## PA3822 (Sec translocon accessory complex subunit YajC), Pseudomonas aeruginosa

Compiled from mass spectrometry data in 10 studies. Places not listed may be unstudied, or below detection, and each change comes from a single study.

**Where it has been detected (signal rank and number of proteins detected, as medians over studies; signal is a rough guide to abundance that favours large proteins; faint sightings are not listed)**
- intracellular in epithelial cells (Pseudomonas aeruginosa with Homo sapiens) — no. 150 of 4200 (1 study)
- cultured cells (Pseudomonas aeruginosa with Pseudomonas phage WCHPA-P1) — no. 140 of 3400 (1 study)
- cultured cells — no. 270 of 2800 (7 studies, 120 to 450)

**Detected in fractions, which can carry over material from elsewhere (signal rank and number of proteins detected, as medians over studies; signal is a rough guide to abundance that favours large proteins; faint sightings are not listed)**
- cultured cells, extracellular vesicles — no. 76 of 1200 (1 study)
- cultured cells, membranes — no. 53 of 430 (1 study)
- cultured cells, outer membrane — no. 64 of 490 (1 study)

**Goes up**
- carbenicillin (4 h) vs untreated 4 h control — Pseudomonas aeruginosa clinical isolate LESB58 grown in cation-adjusted Mueller-Hinton broth — 2.3x (n=4)